**A0A5F4CLB9 – Ig-like domain-containing protein, Canis lupus**

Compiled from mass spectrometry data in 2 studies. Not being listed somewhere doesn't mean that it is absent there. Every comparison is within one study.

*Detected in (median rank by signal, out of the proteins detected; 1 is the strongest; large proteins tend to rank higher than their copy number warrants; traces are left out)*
* cerebrospinal fluid | rank 380 of 1000 (1 study)

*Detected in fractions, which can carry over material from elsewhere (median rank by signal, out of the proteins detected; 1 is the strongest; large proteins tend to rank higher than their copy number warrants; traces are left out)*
* distal colon, mucus | rank 230 of 3600 (1 study)
* cecum, mucus | rank 200 of 2700 (1 study)
* proximal colon, mucus | rank 300 of 3200 (1 study)
* cerebrospinal fluid, SEC fraction 5 | rank 200 of 1200 (1 study)
* cerebrospinal fluid, depleted of abundant proteins | rank 290 of 1100 (1 study)